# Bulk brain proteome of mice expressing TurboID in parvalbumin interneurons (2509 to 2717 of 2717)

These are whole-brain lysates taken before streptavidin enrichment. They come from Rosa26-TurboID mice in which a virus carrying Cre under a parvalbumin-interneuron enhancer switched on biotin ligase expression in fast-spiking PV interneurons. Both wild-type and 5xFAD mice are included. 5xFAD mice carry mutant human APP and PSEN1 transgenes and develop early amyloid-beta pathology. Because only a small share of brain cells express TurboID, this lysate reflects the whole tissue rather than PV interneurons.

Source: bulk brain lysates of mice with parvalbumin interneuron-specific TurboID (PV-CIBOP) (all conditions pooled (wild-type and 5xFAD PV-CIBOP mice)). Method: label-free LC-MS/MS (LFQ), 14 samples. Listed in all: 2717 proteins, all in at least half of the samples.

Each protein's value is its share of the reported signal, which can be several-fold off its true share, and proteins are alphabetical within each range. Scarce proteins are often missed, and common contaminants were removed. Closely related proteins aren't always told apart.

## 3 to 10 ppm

| Symbol | Accession | Name |
| --- | --- | --- |
| Abcf1 | Q6P542 | ATP-binding cassette sub-family F member 1 |
| Abcg2 | Q7TMS5 | Broad substrate specificity ATP-binding cassette transporter ABCG2 |
| Abhd11 | Q8K4F5 | sn-1-specific diacylglycerol lipase ABHD11 |
| Abhd17b | Q7M759 | Alpha/beta hydrolase domain-containing protein 17B |
| Abhd3 | Q91ZH7 | Phospholipase ABHD3 |
| Ache | P21836 | Acetylcholinesterase |
| Acp2 | P24638 | Lysosomal acid phosphatase |
| Acss2 | Q9QXG4 | Acetyl-coenzyme A synthetase, cytoplasmic |
| Adcy3 | Q8VHH7 | Adenylate cyclase type 3 |
| Adgrb2 | Q8CGM1 | Adhesion G protein-coupled receptor B2 |
| Alad | P10518 | Delta-aminolevulinic acid dehydratase |
| Ankrd34a | Q7TST1 | Ankrd34a protein |
| Arhgap26 | Q6ZQ82 | Rho GTPase-activating protein 26 |
| Arih1 | Q9Z1K5 | E3 ubiquitin-protein ligase ARIH1 |
| Asic1 | Q6NXK8 | Acid-sensing ion channel 1 |
| Atp13a1 | Q9EPE9 | Endoplasmic reticulum transmembrane helix translocase |
| Atp6ap2 | Q9CYN9 | Renin receptor |
| Birc6 | O88738 | Dual E2 ubiquitin-conjugating enzyme/E3 ubiquitin-protein ligase BIRC6 |
| C9orf72 | Q6DFW0 | Guanine nucleotide exchange factor C9orf72 homolog |
| Camsap3 | Q80VC9 | Calmodulin-regulated spectrin-associated protein 3 |
| Cbr4 | Q91VT4 | 3-oxoacyl-[acyl-carrier-protein] reductase |
| Ccdc127 | Q3TC33 | Coiled-coil domain-containing protein 127 |
| Ccdc6 | D3YZP9 | Coiled-coil domain-containing protein 6 |
| Cdk14 | O35495 | Cyclin-dependent kinase 14 |
| Chd4/Chd5 | Q6PDQ2 | Chromodomain-helicase-DNA-binding protein 4 |
| Chmp5 | Q9D7S9 | Charged multivesicular body protein 5 |
| Cldn12 | Q9ET43 | Claudin-12 |
| Cnbp | P53996 | CCHC-type zinc finger nucleic acid binding protein |
| Cnnm1/Cnnm2 | Q0GA42 | Metal transporter CNNM1 |
| Coa7 | Q921H9 | Cytochrome c oxidase assembly factor 7 |
| Col1a1 | P11087 | Collagen alpha-1(I) chain |
| Col6a3 | J3QQ16 | Collagen, type VI, alpha 3 |
| Cpd | O89001 | Carboxypeptidase D |
| Cpne4 | Q8BLR2 | Copine-4 |
| Cul4a | Q3TCH7 | Cullin-4A |
| Cyb5b | Q9CQX2 | Cytochrome b5 type B |
| Cyp2d11 | P24457 | Cytochrome P450 2D11 |
| Daam1 | Q8BPM0 | Disheveled-associated activator of morphogenesis 1 |
| Ddx42 | Q810A7 | ATP-dependent RNA helicase DDX42 |
| Dhrs7b | Q99J47 | Dehydrogenase/reductase SDR family member 7B |
| Dhx30 | Q99PU8 | ATP-dependent RNA helicase DHX30 |
| Dmd | P11531 | Dystrophin |
| Dnajc8 | Q6NZB0 | DnaJ homolog subfamily C member 8 |
| Dock4 | P59764 | Dedicator of cytokinesis protein 4 |
| Dock9 | Q8BIK4 | Dedicator of cytokinesis protein 9 |
| Dpy30 | Q99LT0 | Protein dpy-30 homolog |
| Ecpas | Q6PDI5 | Proteasome adapter and scaffold protein ECM29 |
| Emc3 | Q99KI3 | ER membrane protein complex subunit 3 |
| Emc7 | Q9EP72 | Endoplasmic reticulum membrane protein complex subunit 7 |
| Epg5 | Q80TA9 | Ectopic P granules protein 5 homolog |
| Epha7/Ephb2 | Q61772 | Ephrin type-A receptor 7 |
| Erc1 | Q99MI1 | ELKS/Rab6-interacting/CAST family member 1 |
| F8a1 | Q00558 | 40-kDa huntingtin-associated protein |
| Fads1 | Q920L1 | Acyl-CoA (8-3)-desaturase |
| Fam210a | Q8BGY7 | Protein FAM210A |
| Fry | E9Q8I9 | Protein furry homolog |
| Fyttd1 | Q91Z49 | UAP56-interacting factor |
| Gabra4 | Q9D6F4 | Gamma-aminobutyric acid receptor subunit alpha-4 |
| Gid8 | Q9D7M1 | Glucose-induced degradation protein 8 homolog |
| Gsdme | Q9Z2D3 | Gasdermin-E |
| Hace1 | Q3U0D9 | E3 ubiquitin-protein ligase HACE1 |
| Herc4 | Q6PAV2 | Probable E3 ubiquitin-protein ligase HERC4 |
| Hspg2 | Q05793 | Basement membrane-specific heparan sulfate proteoglycan core protein |
| Igbp1 | Q61249 | Immunoglobulin-binding protein 1 |
| IGLC2 | A0A4E9FSP6 | IgL2 |
| Ipo4 | Q8VI75 | Importin-4 |
| Jup | Q02257 | Junction plakoglobin |
| Kcnb1/Kcnb2 | Q03717 | Potassium voltage-gated channel subfamily B member 1 |
| Kcnd3 | Q9Z0V1 | A-type voltage-gated potassium channel KCND3 |
| Kcnj3 | P63250 | G protein-activated inward rectifier potassium channel 1 |
| Kcnj4 | P52189 | Inward rectifier potassium channel 4 |
| Kcnq2 | Q9Z351 | Potassium voltage-gated channel subfamily KQT member 2 |
| Lamp1 | P11438 | Lysosome-associated membrane glycoprotein 1 |
| Lin7b | O88951 | Protein lin-7 homolog B |
| Lnpep | Q8C129 | Leucyl-cystinyl aminopeptidase |
| Lrrtm4 | Q80XG9 | Leucine-rich repeat transmembrane neuronal protein 4 |
| Lsm14a | Q8K2F8 | Protein LSM14 homolog A |
| Luc7l2 | Q7TNC4 | Putative RNA-binding protein Luc7-like 2 |
| Luc7l3 | Q5SUF2 | Luc7-like protein 3 |
| Map3k5 | O35099 | Mitogen-activated protein kinase kinase kinase 5 |
| Mapk8ip3 | Q9ESN9 | C-Jun-amino-terminal kinase-interacting protein 3 |
| Methig1 | H3BJI7 | Methyltransferase hypoxia inducible domain containing 1 |
| Mrps12 | O35680 | Small ribosomal subunit protein uS12m |
| Mrps23 | Q8VE22 | Small ribosomal subunit protein mS23 |
| Msi2 | Q920Q6 | RNA-binding protein Musashi homolog 2 |
| Msn | P26041 | Moesin |
| Mtmr9 | Q9Z2D0 | Myotubularin-related protein 9 |
| Mtnd1 | P03888 | NADH-ubiquinone oxidoreductase chain 1 |
| Myo15b | I7HPW8 | Myosin XVB |
| Nat8l | Q3UGX3 | N-acetylaspartate synthetase |
| Ndufaf3 | Q9JKL4 | NADH dehydrogenase [ubiquinone] 1 alpha subcomplex assembly factor 3 |
| Nenf | Q9CQ45 | Neudesin |
| Nlgn1 | Q99K10 | Neuroligin-1 |
| Nudt16/Nudt16l1 | Q6P3D0 | U8 snoRNA-decapping enzyme |
| Nup155 | Q99P88 | Nuclear pore complex protein Nup155 |
| Nup93 | Q8BJ71 | Nuclear pore complex protein Nup93 |
| Padi2 | Q08642 | Protein-arginine deiminase type-2 |
| Pank4 | Q80YV4 | 4'-phosphopantetheine phosphatase |
| Pbdc1 | Q9D0B6 | Protein PBDC1 |
| Pdcd10 | Q8VE70 | Programmed cell death protein 10 |
| Pik3c3 | Q6PF93 | Phosphatidylinositol 3-kinase catalytic subunit type 3 |
| Plppr2 | Q8VCY8 | Phospholipid phosphatase-related protein type 2 |
| Porcn | Q9JJJ7 | Protein-serine O-palmitoleoyltransferase porcupine |
| Ppp2r5b | Q6PD28 | Serine/threonine-protein phosphatase 2A 56 kDa regulatory subunit beta isoform |
| Pptc7 | Q6NVE9 | Protein phosphatase PTC7 homolog |
| Psme3 | P61290 | Proteasome activator complex subunit 3 |
| Ptdss1 | Q99LH2 | Phosphatidylserine synthase 1 |
| Qars1 | Q8BML9 | Glutamine--tRNA ligase |
| Rab15 | Q8K386 | Ras-related protein Rab-15 |
| Rab33b | O35963 | Ras-related protein Rab-33B |
| Ralb | Q9JIW9 | Ras-related protein Ral-B |
| Raly | Q64012 | RNA-binding protein Raly |
| Rasa1 | Q3V090 | Ras GTPase-activating protein 1 |
| Rasal2 | D3YUS5 | RAS protein activator like 2 |
| Rbm25 | B2RY56 | RNA-binding protein 25 |
| Rgs7bp | Q8BQP9 | Regulator of G-protein signaling 7-binding protein |
| Rpl29 | P47915 | Large ribosomal subunit protein eL29 |
| Rras2 | P62071 | Ras-related protein R-Ras2 |
| Scn8a | Q9WTU3 | Sodium channel protein type 8 subunit alpha |
| Sdcbp | Q3UC68 | PDZ domain-containing protein |
| Sec11a | Q9R0P6 | Signal peptidase complex catalytic subunit SEC11A |
| Sec24b | Q80ZX0 | SEC24 homolog B, COPII coat complex component |
| Sec63 | Q8VHE0 | Translocation protein SEC63 homolog |
| Sel1l | Q9Z2G6 | Protein sel-1 homolog 1 |
| Selenbp2/Selenbp1 | Q63836 | Selenium-binding protein 2 |
| Sh2d5 | Q8JZW5 | SH2 domain-containing protein 5 |
| Shisa9 | Q9CZN4 | Protein shisa-9 |
| Slc12a6 | Q924N4 | Solute carrier family 12 member 6 |
| Slc12a9 | Q99MR3 | Solute carrier family 12 member 9 |
| Slc25a20 | Q9Z2Z6 | Mitochondrial carnitine/acylcarnitine carrier protein |
| Slc39a12 | Q5FWH7 | Zinc transporter ZIP12 |
| Slc4a1 | P04919 | Band 3 anion transport protein |
| Slc4a3 | P16283 | Anion exchange protein 3 |
| Spcs1 | Q9D958 | Signal peptidase complex subunit 1 |
| Spire1 | Q52KF3 | Protein spire homolog 1 |
| Spock1/Spock3 | Q62288 | Testican-1 |
| Sqstm1 | Q64337 | Sequestosome-1 |
| Srprb | P47758 | Signal recognition particle receptor subunit beta |
| Stk38l | Q7TSE6 | Serine/threonine-protein kinase 38-like |
| Stmn3 | O70166 | Stathmin-3 |
| Stx6 | Q9JKK1 | Syntaxin-6 |
| Tbc1d17 | Q8BYH7 | TBC1 domain family member 17 |
| Tbcd | Q8BYA0 | Tubulin-specific chaperone D |
| Tcp11l1 | Q8BTG3 | T-complex protein 11-like protein 1 |
| Tdrkh | Q80VL1 | Tudor and KH domain-containing protein |
| Tenm4 | Q3UHK6 | Teneurin-4 |
| Thumpd1 | Q99J36 | THUMP domain-containing protein 1 |
| Tigar | Q8BZA9 | Fructose-2,6-bisphosphatase TIGAR |
| Tm9sf3 | Q9ET30 | Transmembrane 9 superfamily member 3 |
| Tnpo1 | Q8BFY9 | Transportin-1 |
| Tomm40l | Q9CZR3 | Mitochondrial import receptor subunit TOM40B |
| Top2b/Top2a | Q64511 | DNA topoisomerase 2-beta |
| Tpbg | Q9Z0L0 | Trophoblast glycoprotein |
| Trappc12 | Q8K2L8 | Trafficking protein particle complex subunit 12 |
| Trappc2l | Q9JME7 | Trafficking protein particle complex subunit 2-like protein |
| Trappc4 | Q9ES56 | Trafficking protein particle complex subunit 4 |
| Trappc5 | Q9CQA1 | Trafficking protein particle complex subunit 5 |
| Trim46 | Q7TNM2 | Tripartite motif-containing protein 46 |
| Tspan7 | Q62283 | Tetraspanin-7 |
| Tsr2 | Q8C8T8 | Pre-rRNA-processing protein TSR2 homolog |
| Ttpal | Q9D3D0 | Alpha-tocopherol transfer protein-like |
| Ube4a | E9Q735 | Ubiquitin conjugation factor E4 A |
| Uqcc1 | Q9CWU6 | Ubiquinol-cytochrome c reductase complex assembly factor 1 |
| Usp10 | P52479 | Ubiquitin carboxyl-terminal hydrolase 10 |
| Vamp7 | P70280 | Vesicle-associated membrane protein 7 |
| Vps11 | Q91W86 | Vacuolar protein sorting-associated protein 11 homolog |
| Vps18 | Q8R307 | Vacuolar protein sorting-associated protein 18 homolog |
| Vps28 | Q9D1C8 | Vacuolar protein sorting-associated protein 28 homolog |
| Vps33a | Q9D2N9 | Vacuolar protein sorting-associated protein 33A |
| Vps8 | Q0P5W1 | Vacuolar protein sorting-associated protein 8 homolog |
| Vta1 | Q9CR26 | Vacuolar protein sorting-associated protein VTA1 homolog |
| Wdr26 | Q8C6G8 | WD repeat-containing protein 26 |
| Xpo5 | Q924C1 | Exportin-5 |
| Zc3h4 | Q6ZPZ3 | Zinc finger CCCH domain-containing protein 4 |
| Znf512 | Q69Z99 | Zinc finger protein 512 |
| Znhit6 | Q3UFB2 | Box C/D snoRNA protein 1 |

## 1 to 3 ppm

| Gene name | Accession | Protein |
| --- | --- | --- |
| Abca2 | P41234 | ATP-binding cassette sub-family A member 2 |
| Adprs | Q8CG72 | ADP-ribosylhydrolase ARH3 |
| Ano10 | Q8BH79 | Anoctamin-10 |
| Atp2c1 | Q80XR2 | Calcium-transporting ATPase type 2C member 1 |
| Chtop | Q9CY57 | Chromatin target of PRMT1 protein |
| Clcn6 | O35454 | H(+)/Cl(-) exchange transporter 6 |
| Dcakd | Q8BHC4 | Dephospho-CoA kinase domain-containing protein |
| Esyt1 | Q3U7R1 | Extended synaptotagmin-1 |
| Fbll1 | Q80WS3 | RNA 2'-O-methyltransferase FBLL1 |
| Fgb | Q8K0E8 | Fibrinogen beta chain |
| Gar1 | Q9CY66 | H/ACA ribonucleoprotein complex subunit 1 |
| Gpaa1 | Q9WTK3 | GPI-anchor transamidase component GPAA1 |
| Gria4 | C9K0Y7 | Glutamate receptor |
| H1f10 | Q80ZM5 | H1 histone family, member X |
| Irgm1 | Q60766 | Immunity-related GTPase family M protein 1 |
| Kcnc2/Kcnc4 | Q14B80 | Voltage-gated potassium channel KCNC2 |
| Lamb2 | Q61292 | Laminin subunit beta-2 |
| Lamc1 | P02468 | Laminin subunit gamma-1 |
| Lrrtm1 | Q8K377 | Leucine-rich repeat transmembrane neuronal protein 1 |
| Lrrtm3 | Q8BZ81 | Leucine-rich repeat transmembrane neuronal protein 3 |
| Mb21d2 | Q8C525 | Nucleotidyltransferase MB21D2 |
| Mrpl2 | Q9D773 | Large ribosomal subunit protein uL2m |
| Nup214 | Q80U93 | Nuclear pore complex protein Nup214 |
| Odr4 | Q4PJX1 | Protein odr-4 homolog |
| Pigt | Q8BXQ2 | GPI-anchor transamidase component PIGT |
| Rabgap1l | A6H6A9 | Rab GTPase-activating protein 1-like |
| Rgs8 | Q8BXT1 | Regulator of G-protein signaling 8 |
| Rilpl1 | Q9JJC6 | RILP-like protein 1 |
| Srek1 | Q8BZX4 | Splicing regulatory glutamine/lysine-rich protein 1 |
| Tagln | P37804 | Transgelin |
| Tcerg1 | Q8CGF7 | Transcription elongation regulator 1 |
| Trappc11 | B2RXC1 | Trafficking protein particle complex subunit 11 |

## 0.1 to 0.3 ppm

| Symbol | Accession | Name |
| --- | --- | --- |
| Cyp4x1 | Q6A152 | Cytochrome P450 4X1 |